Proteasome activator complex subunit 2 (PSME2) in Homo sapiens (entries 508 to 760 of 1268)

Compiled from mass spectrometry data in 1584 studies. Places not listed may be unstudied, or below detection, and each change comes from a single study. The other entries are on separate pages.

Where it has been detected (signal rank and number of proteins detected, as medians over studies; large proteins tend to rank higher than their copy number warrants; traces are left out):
liver endothelial cells	#1100 of 8400 (1 study)
bronchial epithelial cells (Homo sapiens with Severe acute respiratory syndrome coronavirus 2)	#890 of 5400 (1 study)
UPMM2 cells	#660 of 3000 (1 study)
UM-UC-3 cells	#780 of 4100 (2 studies, 300 to 1300)
glioma stem cells	#1000 of 7000 (3 studies, 430 to 1000)
iPSC-derived macrophages	#820 of 4500 (4 studies, 670 to 1200)
NCI-H1975 cells	#910 of 5500 (2 studies, 490 to 1300)
urinary bladder	#680 of 3100 (2 studies, 340 to 1000)
cardiac endothelial cells	#1100 of 8400 (1 study)
Flp-In 293 cells	#1100 of 7700 (1 study)
U937 cells	#900 of 5400 (6 studies, 720 to 1200)
infrarenal aorta	#600 of 2300 (1 study)
gastric tumor tissue immune cells	#500 of 1600 (1 study)
valve interstitial cells	#1100 of 7600 (1 study)
myoblasts	#640 of 2700 (2 studies, 340 to 940)
RT-112 cells	#630 of 2600 (2 studies, 380 to 880)
internal thoracic artery endothelial cells	#680 of 3000 (1 study)
retina	#800 of 4100 (2 studies, 480 to 1100)
OCI-AML2 cells	#910 of 5200 (2 studies, 780 to 1000)
cancer cell lines	#1000 of 6900 (2 studies, 1000 to 1100)
HSMM-C3 cells	#810 of 4100 (1 study)
BJ fibroblasts	#630 of 2500 (1 study)
blood platelets	#550 of 1900 (3 studies, 420 to 930)
hepatic stellate cells	#1000 of 6400 (1 study)
NCI-H929 cells	#1200 of 8500 (1 study)
brown adipocytes	#700 of 3100 (1 study)
pheochromocytoma cells	#760 of 3600 (1 study)
ACHN cells	#740 of 3400 (1 study)
brain endothelial cells	#1200 of 8500 (1 study)
bronchoalveolar lavage fluid	#550 of 1800 (5 studies, 220 to 1000)
cardiac fibroblasts	#720 of 3200 (2 studies, 550 to 890)
skeletal muscle myotubes	#750 of 3400 (2 studies, 300 to 1200)
mammary epithelial and breast cancer cell lines	#840 of 4300 (1 study)
HaCaT cells	#610 of 2300 (10 studies, middle half 520 to 750)
pancreatic tumor stroma	#560 of 1900 (1 study)
neuroblastoma cells	#620 of 2300 (2 studies, 390 to 840)
midbrain organoids	#850 of 4400 (2 studies, 580 to 1100)
wound fluid	#350 of 750 (1 study)
trophectoderm stem cells	#710 of 3000 (1 study)
cartilage chondrocytes	#720 of 3100 (1 study)
subcutaneous adipose tissue	#720 of 3100 (4 studies, 550 to 2600)
UPMM3 cells	#730 of 3200 (1 study)
KBM-7 cells	#1100 of 7500 (1 study)
HFF-1 cells	#890 of 4700 (4 studies, 520 to 1000)
HGEK-16 gingival keratinocytes (Homo sapiens with Aggregatibacter actinomycetemcomitans)	#750 of 3300 (1 study)
H1792 cells	#700 of 2900 (1 study)
HGEK-16 gingival keratinocytes (Homo sapiens with Aggregatibacter aphrophilus with Aggregatibacter actinomycetemcomitans)	#750 of 3300 (1 study)
A549-ACE2 cells	#980 of 5700 (3 studies, 710 to 1100)
OVCAR-3 cells	#1100 of 7300 (3 studies, 440 to 1200)
bile duct	#880 of 4600 (1 study)
SK-BR-3 cells	#970 of 5600 (3 studies, 590 to 1100)
T24 cells	#710 of 3000 (3 studies, 650 to 820)
MKN45 cells	#640 of 2400 (1 study)
786-O cells	#570 of 1900 (2 studies, 140 to 1000)
JJN-3 cells	#1200 of 8400 (1 study)
SU.86.86 cells	#1200 of 7900 (1 study)
intestinal organoids	#460 of 1200 (2 studies, 340 to 570)
hepatocyte-like cells	#760 of 3300 (1 study)
right atrium	#960 of 5200 (2 studies, 880 to 1000)
mural thrombus	#550 of 1700 (1 study)
MRC-5 cells	#650 of 2400 (2 studies, 460 to 840)
T47D cells	#870 of 4300 (8 studies, middle half 580 to 940)
abdominal aorta	#330 of 600 (1 study)
intrahepatic cholangiocarcinoma cell lines	#690 of 2700 (1 study)
Caki-2 cells	#610 of 2100 (2 studies, 480 to 740)
AC16 cells	#1100 of 6500 (2 studies, 980 to 1200)
foreskin fibroblasts	#730 of 3000 (3 studies, 530 to 810)
mesangial cells	#1100 of 6800 (1 study)
telencephalic organoids	#1000 of 5900 (1 study)
adipose-derived stem cells	#740 of 3100 (1 study)
skin	#720 of 2900 (13 studies, middle half 500 to 940)
sperm	#750 of 3100 (6 studies, 600 to 2200)
retinal pigment epithelium	#1100 of 7100 (1 study)
A549-ACE2 cells (Homo sapiens with Severe acute respiratory syndrome coronavirus 2)	#1000 of 5700 (3 studies, 660 to 1100)
LN-229 cells	#600 of 2000 (2 studies, 470 to 730)
ACH-3P cells	#700 of 2600 (1 study)
MDA-MB-231-LM2 cells	#1000 of 5600 (1 study)
high-grade glioma	#930 of 4600 (1 study)
alveolar type 2 epithelial cells	#700 of 2600 (1 study)
LM2 cells	#1200 of 7400 (1 study)
H1975 cells	#760 of 3000 (1 study)
gingival crevicular fluid	#410 of 880 (1 study)
HLE-B3 cells	#940 of 4600 (1 study)
pancreatic cancer cells	#1100 of 6300 (3 studies, 360 to 1200)
breast milk	#300 of 460 (1 study)
sweat	#420 of 920 (2 studies, 400 to 440)
H460 cells	#960 of 4800 (2 studies, 660 to 1300)
H1299 cells	#1200 of 7300 (3 studies, 660 to 1700)
endothelial cells	#720 of 2700 (2 studies, 410 to 1000)
carotid atherosclerotic plaque	#770 of 3000 (2 studies, 720 to 830)
kidney tubulointerstitium	#1200 of 6800 (1 study)
cerebral organoids	#1000 of 5400 (9 studies, middle half 840 to 1600)
HEK293A cells	#930 of 4400 (1 study)
pancreatic islets	#970 of 4700 (3 studies, 750 to 1100)
HFE145 cells	#690 of 2400 (1 study)
neural stem cells	#1300 of 8400 (2 studies, 1200 to 1400)
SK-N-BE(2) cells	#1100 of 6600 (2 studies, 300 to 2000)
honeycomb cyst airway	#840 of 3500 (1 study)
sputum	#670 of 2200 (2 studies, 570 to 760)
bone marrow reticulocytes	#590 of 1700 (1 study)
3D intestinal model	#470 of 1100 (1 study)
ARPE-19 cells	#1200 of 6600 (2 studies, 540 to 1800)
epidermis	#710 of 2400 (2 studies, 410 to 1000)
synovial membrane	#1200 of 7000 (1 study)
kidney endothelial cells	#1300 of 8500 (1 study)
HPDE cells	#720 of 2500 (1 study)
iPSC-derived dopaminergic neurons	#1400 of 8800 (1 study)
OV231 cells	#1200 of 7200 (1 study)
diffuse intrinsic pontine glioma cells	#740 of 2600 (1 study)
dental pulp	#430 of 870 (1 study)
SGBS preadipocytes	#750 of 2600 (1 study)
muscle-tendon tissue	#800 of 3000 (1 study)
SUP-T1 cells	#760 of 2700 (2 studies, 690 to 830)
astrocytes	#930 of 4000 (3 studies, 690 to 1400)
K562 cells	#1100 of 5900 (23 studies, middle half 910 to 1800)
mitral valve	#810 of 3000 (1 study)
HFE cells	#610 of 1700 (1 study)
MNT-1 cells	#1100 of 5800 (2 studies, 890 to 1400)
HK-2 cells (Homo sapiens with Severe acute respiratory syndrome coronavirus 2)	#980 of 4300 (1 study)
blood outgrowth endothelial cells	#1400 of 8300 (1 study)
thrombus	#630 of 1800 (2 studies, 550 to 710)
chorionic villus	#390 of 680 (1 study)
spleen	#860 of 3200 (1 study)
drain fluid	#580 of 1500 (1 study)
lung endothelial cells	#1400 of 8500 (1 study)
liver microtissues	#550 of 1300 (1 study)
menstrual blood-derived mesenchymal stem cells	#540 of 1300 (1 study)
lung microvascular endothelial cells	#1000 of 4600 (1 study)
HAP1 cells	#1300 of 7000 (12 studies, middle half 940 to 1800)
left ventricle	#1100 of 5000 (5 studies, 610 to 1200)
gingival crevicular fluid (Homo sapiens with microbial community)	#760 of 2500 (1 study)
endometrial stromal cells	#540 of 1300 (1 study)
fibroblasts	#1200 of 5700 (6 studies, 770 to 1800)
HGEK-16 gingival keratinocytes (Homo sapiens with Aggregatibacter aphrophilus)	#880 of 3300 (1 study)
anterior lens capsule	#1100 of 5500 (1 study)
dermal interstitial fluid	#550 of 1300 (1 study)
MEL202 R625G-DEG cells	#1400 of 7900 (1 study)
aortic endothelial cells	#1200 of 6100 (2 studies, 1100 to 1300)
saliva	#410 of 710 (2 studies, 350 to 480)
oral squamous cell carcinoma tissue	#640 of 1700 (1 study)
aortic valve	#960 of 3800 (1 study)
limbal epithelial stem cells	#990 of 4100 (1 study)
Hs 578T cells	#1200 of 5600 (2 studies, 440 to 1900)
mammary gland	#480 of 950 (1 study)
bile	#700 of 2000 (2 studies, 500 to 900)
glioblastoma tumor	#870 of 3100 (1 study)
451Lu cells	#980 of 4000 (1 study)
induced pluripotent stem cells	#1300 of 7200 (19 studies, middle half 960 to 1600)
WI-38 cells	#790 of 2500 (1 study)
NCI-H1650 cells	#910 of 3300 (1 study)
A1847 cells	#1000 of 4400 (1 study)
HK-2 cells	#1100 of 4600 (2 studies, 950 to 1200)
NUGC-4 cells	#760 of 2300 (1 study)
QBI-293 cells	#1300 of 7000 (1 study)
glomeruli	#980 of 3800 (2 studies, 910 to 1100)
HFFF2 cells (Homo sapiens with Human betaherpesvirus 5)	#1300 of 6800 (1 study)
SW48 cells	#920 of 3400 (1 study)
HGEK-16 gingival keratinocytes	#880 of 3100 (1 study)
ovary	#960 of 3600 (2 studies, 950 to 960)
BE(2)-C cells	#1200 of 5400 (2 studies, 1100 to 1200)
oral squamous cell carcinoma	#1100 of 4600 (1 study)
Ishikawa cells	#1200 of 5400 (2 studies, 740 to 1600)
epiretinal membrane	#540 of 1200 (1 study)
imBMEP-A cells	#950 of 3500 (1 study)
A-498 cells	#1200 of 5300 (2 studies, 820 to 1500)
GSC456 glioblastoma stem cells	#1300 of 7000 (1 study)
trophectoderm-like cells	#1500 of 8600 (1 study)
inner annulus fibrosus	#500 of 970 (1 study)
leukocytes	#480 of 880 (1 study)
RCC4 cells	#1300 of 6300 (1 study)
pluripotent stem cells	#1200 of 5600 (1 study)
WM-266-4 cells	#800 of 2500 (1 study)
olfactory bulb	#890 of 3000 (2 studies, 790 to 990)
double-positive cells	#1200 of 5800 (1 study)
myoblasts (Homo sapiens with Zika virus)	#940 of 3300 (1 study)
uterine fluid	#800 of 2400 (1 study)
heart	#860 of 2800 (5 studies, 800 to 1800)
glioblastoma stem cells	#890 of 2900 (2 studies, 630 to 1100)
SKM-1 cells	#1300 of 6000 (1 study)
meningioma	#760 of 2100 (1 study)
differentiated neurons	#940 of 3200 (1 study)
LN-18 cells	#780 of 2300 (1 study)
soleus muscle	#1100 of 4700 (2 studies, 980 to 1300)
teratoma	#970 of 3400 (1 study)
medulloblastoma	#1500 of 7700 (2 studies, 760 to 2200)
brain	#1200 of 5100 (3 studies, 960 to 2500)
NLF cells	#1000 of 3600 (1 study)
MCF7-TR cells	#600 of 1300 (1 study)
RH36 cells	#1100 of 4300 (1 study)
interventricular septum	#1200 of 5400 (1 study)
IGROV1 cells	#1200 of 5200 (1 study)
SF188 cells	#900 of 2800 (1 study)
renal proximal tubular epithelial cells (Homo sapiens with BK polyomavirus)	#1500 of 7500 (1 study)
DU145 cells	#1400 of 6200 (2 studies, 1200 to 1500)
renal proximal tubular epithelial cells	#1500 of 7500 (1 study)
SK-OV-3 cells	#1100 of 3900 (5 studies, 780 to 1600)
HFFF-TERT fibroblasts (Homo sapiens with Human betaherpesvirus 5)	#1400 of 7000 (2 studies, 1200 to 1700)
pancreatic β-like cell spheroids	#840 of 2400 (1 study)
neurons	#1300 of 5800 (1 study)
liver spheroids	#1000 of 3600 (2 studies, 720 to 1400)
LNCaP cells	#1200 of 5000 (8 studies, middle half 600 to 1600)
placental villi (Homo sapiens with Zika virus)	#990 of 3200 (1 study)
NCI-H23 cells	#1300 of 5400 (2 studies, 1200 to 1400)
meninges	#920 of 2800 (2 studies, 590 to 1300)
trigeminal ganglion	#840 of 2300 (1 study)
PLB-985 cells	#1400 of 5900 (1 study)
triple-negative breast cancer cells	#850 of 2300 (1 study)
SK-MEL-28 cells	#1500 of 7000 (2 studies, 1100 to 1900)
293T cells	#1300 of 5400 (2 studies, 980 to 1600)
KYSE-270 cells	#1600 of 8300 (1 study)
iPSC-derived cardiomyocyte differentiation culture	#1200 of 4400 (1 study)
Hep3B2.1-7 cells	#1500 of 6600 (1 study)
iPSC-derived astrocytes	#1500 of 6800 (4 studies, 1100 to 3100)
bone marrow mesenchymal stromal cells	#1300 of 4800 (2 studies, 1200 to 1400)
gastric tumor tissue	#710 of 1500 (1 study)
SK-MEL-239 cells	#1300 of 4700 (1 study)
placenta barrier model	#1600 of 7000 (1 study)
metastatic pancreatic ductal adenocarcinoma tumor	#1600 of 7000 (1 study)
aortic smooth muscle cells	#1400 of 5300 (1 study)
amnion	#860 of 2100 (1 study)
iPSC-derived podocytes	#1100 of 3400 (1 study)
PEO1 cells	#1500 of 6300 (1 study)
kidney organoids	#1200 of 3800 (2 studies, 750 to 1600)
NCI-H1568 cells	#1600 of 7200 (1 study)
myocardium	#1000 of 2800 (1 study)
293T cells (Homo sapiens with Severe acute respiratory syndrome coronavirus 2)	#1600 of 7600 (1 study)
embryoid bodies	#1600 of 7200 (1 study)
HEK293 cells	#1400 of 5700 (48 studies, middle half 1100 to 1800)
hESC-derived organoids	#1600 of 7200 (1 study)
iPSC-derived cardiac cells	#1600 of 6800 (1 study)
143B cells	#1300 of 4500 (1 study)
iris	#1000 of 2800 (1 study)
myospheres	#960 of 2500 (1 study)
iPSC-derived retinal pigment epithelium	#1700 of 7600 (1 study)
appendix	#870 of 2000 (1 study)
brain microvascular endothelial cells	#1300 of 4900 (5 studies, 1200 to 1500)
tubulointerstitium	#690 of 1300 (1 study)
HFF cells infected with parasites (Toxoplasma gondii with Homo sapiens)	#1200 of 4000 (1 study)
iPSC-derived neuronal cells	#1700 of 7600 (1 study)
AML blasts	#1500 of 5800 (2 studies, 300 to 2700)
melanoma tumor	#1000 of 2700 (1 study)
cortical organoids	#1400 of 4900 (4 studies, 850 to 1800)
trophoblast stem cells	#1400 of 5200 (2 studies, 1200 to 1600)
UPMD2 cells	#1100 of 3200 (1 study)
OMM2.5 cells	#1200 of 3400 (1 study)
urothelial cells	#1700 of 7500 (1 study)
LGG275 astrocytoma cells	#1500 of 5300 (1 study)
placental villi	#1100 of 3200 (1 study)
decidua	#870 of 1900 (1 study)
uterosacral ligament	#590 of 870 (1 study)
induced hepatocytes	#1500 of 5900 (1 study)
HEK293T cells	#1500 of 5500 (42 studies, middle half 1000 to 1900)
MO3.13 cells	#900 of 2000 (3 studies, 850 to 1100)